**3-Cyanoalanine**

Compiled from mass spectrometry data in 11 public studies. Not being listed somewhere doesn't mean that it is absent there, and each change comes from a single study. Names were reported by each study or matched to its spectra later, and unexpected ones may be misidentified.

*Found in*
• inflorescence (Arabidopsis thaliana)  1 study
• leaf (Arabidopsis thaliana)  1 study
• root (Arabidopsis thaliana)  1 study
• fruit (Eriobotrya japonica)  1 study
• cultured cells (Escherichia coli)  1 study
• fruit (Fragaria x ananassa)  1 study
• saliva (Homo sapiens)  1 study
• urine (Homo sapiens)  1 study
• blood plasma (Homo sapiens)  1 study
• K562 cells (Homo sapiens)  1 study
• blood serum (Homo sapiens)  1 study
• leaf (Lactuca sativa)  1 study
• fruit (Malus domestica)  1 study
• caryopsis (Oryza sativa)  1 study
• fruit (Prunus armeniaca)  1 study
• fruit (Solanum lycopersicum)  1 study